murA, UDP-N-acetylglucosamine 1-carboxyvinyltransferase in Bordetella pertussis

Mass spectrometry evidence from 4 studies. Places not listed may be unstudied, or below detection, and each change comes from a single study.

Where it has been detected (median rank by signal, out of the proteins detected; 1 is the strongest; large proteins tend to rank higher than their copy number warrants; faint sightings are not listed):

  cultured cells; rank 1000 of 1500 (3 studies, 690 to 1400)

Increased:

  hfq deletion vs wild type, both in iron-depleted medium [Bordetella pertussis Tohama I cultured in Steiner-Scholte medium]: 25-fold (n=4)
  iron-depleted vs iron-replete medium, hfq mutant [Bordetella pertussis Tohama I cultured in Steiner-Scholte medium]: quantified only in hfq mutant iron-depleted (n=4)